Title: Uncharacterized protein (LOC100787543) in Glycine max

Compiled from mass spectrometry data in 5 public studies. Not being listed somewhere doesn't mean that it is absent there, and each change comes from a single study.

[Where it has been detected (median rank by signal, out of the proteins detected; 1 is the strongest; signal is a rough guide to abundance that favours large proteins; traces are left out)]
  seed | no. 180 of 3500 (1 study)
  alternative protein food | no. 330 of 4300 (1 study)
  root | no. 1100 of 5500 (1 study)
  radicle | no. 1900 of 3100 (1 study)
  leaf | no. 3100 of 7200 (1 study)